## Caenorhabditis elegans ima-2 (Importin subunit alpha-2) [P91276]

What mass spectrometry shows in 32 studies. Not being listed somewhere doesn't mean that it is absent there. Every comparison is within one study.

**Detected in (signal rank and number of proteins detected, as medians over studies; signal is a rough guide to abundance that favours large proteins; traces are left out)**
* embryo; rank 170 of 1900 (1 study)
* gravid adult; rank 580 of 3400 (1 study)
* whole body; rank 750 of 5100 (8 studies, middle half 600 to 970)
* whole animal; rank 800 of 4700 (4 studies, 600 to 1100)
* germline; rank 330 of 720 (1 study)
* whole organism; rank 830 of 4100 (6 studies, 450 to 1100)
* adult worm; rank 620 of 2100 (1 study)
* L4 larva; rank 1200 of 6000 (1 study)
* gonad; rank 890 of 2500 (1 study)
* whole worm; rank 750 of 1400 (1 study)
* larva; rank 1300 of 3300 (1 study)
* intestine; rank 1200 of 2100 (1 study)
* young adult; rank 1900 of 4900 (3 studies, 440 to 2000)

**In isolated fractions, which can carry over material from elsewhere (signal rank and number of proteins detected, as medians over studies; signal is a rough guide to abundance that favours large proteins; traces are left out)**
* whole animal, insoluble fraction; rank 460 of 3900 (1 study)
* whole animal, polysomes; rank 590 of 2900 (1 study)
* L4 larva, mitochondria; rank 1100 of 5900 (1 study)
* whole-animal lysate, insoluble fraction; rank 800 of 2700 (1 study)

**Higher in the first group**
* single whole adult Caenorhabditis elegans worms | adult day 10 vs adult day 5 | 1.6-fold (n=10)
* whole daf-2(e1370) mutant Caenorhabditis elegans larvae | L3 larvae (exiting dauer) vs dauer larvae | 83-fold (n=3)

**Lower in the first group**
* single whole adult Caenorhabditis elegans worms | adult day 5 vs adult day 1 | 1.6-fold (n=11)
* insoluble protein aggregates from Caenorhabditis elegans | day 6 vs day 0, wild type | 2.2-fold (n=3)
* soluble fraction of lysate from non-synchronized hsp-17 deletion Caenorhabditis elegans heated at 37 °C | added Sip1 vs no added chaperone | 1.6-fold (n=4)

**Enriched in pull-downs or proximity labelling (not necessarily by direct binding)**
* anti-FLAG immunoprecipitates from benzonase-treated extracts of Caenorhabditis elegans embryos | TEBP-1::3xFLAG IP vs untagged N2 IP | 2.7-fold (n=4, technical repeats)
* anti-GFP immunoprecipitates from benzonase-treated extracts of Caenorhabditis elegans embryos | TEBP-2::GFP IP vs untagged N2 IP | 2.6-fold (n=4, technical repeats)
* GFP-Trap pull-downs from Caenorhabditis elegans | GCN-1 pull-down vs N2 control | 8.4-fold (n=3)
* antiserum co-immunoprecipitations from lysate of mixed-stage Caenorhabditis elegans worms | Sip1 pull-down vs pre-immune serum control, at 20 °C | 3.5-fold (n=3)
* antiserum co-immunoprecipitations from lysate of mixed-stage Caenorhabditis elegans worms | Hsp16.2 pull-down vs pre-immune serum control, at 20 °C | 3.5-fold (n=3)
* antiserum co-immunoprecipitations from lysate of mixed-stage Caenorhabditis elegans worms | Sip1 pull-down vs pre-immune serum control, at 37 °C | 7.1-fold (n=3)
* antiserum co-immunoprecipitations from lysate of mixed-stage Caenorhabditis elegans worms | Hsp16.2 pull-down vs pre-immune serum control, at 37 °C | 7.6-fold (n=3)
* anti-GFP immunoprecipitates from Caenorhabditis elegans animals | ENDU-2::EGFP pull-down vs control pull-down | 4.7-fold (n=2)

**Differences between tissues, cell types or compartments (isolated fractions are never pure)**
* Caenorhabditis elegans | gonad vs intestine, tissue pooled from five worms | 3.3-fold higher (n=4)